== SPBC25H2.16c (Probable ADP-ribosylation factor-binding protein C25H2.16c), Schizosaccharomyces pombe ==

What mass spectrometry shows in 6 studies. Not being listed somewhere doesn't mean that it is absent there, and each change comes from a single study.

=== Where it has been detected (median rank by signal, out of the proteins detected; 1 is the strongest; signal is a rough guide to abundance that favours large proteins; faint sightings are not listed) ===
- cultured cells — #560 of 1800 (4 studies, 460 to 630)

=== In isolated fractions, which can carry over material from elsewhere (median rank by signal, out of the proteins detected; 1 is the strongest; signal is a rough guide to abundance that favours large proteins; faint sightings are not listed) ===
- cultured cells, culture medium — #550 of 2800 (1 study)

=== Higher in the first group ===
- phosphate-free medium for 8 h vs before starvation, in Schizosaccharomyces pombe whole-cell lysates: 1.4x
- phosphate-free medium for 12 h vs before starvation, in Schizosaccharomyces pombe whole-cell lysates: 1.5x
- phosphate-free medium for 24 h vs before starvation, in Schizosaccharomyces pombe whole-cell lysates: 1.7x

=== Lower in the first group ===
- thiamine (6 h, slp1 repression) vs 0 h, in fission yeast p41-nmt1:slp1 cells grown in EMM: 1.6x (n=4)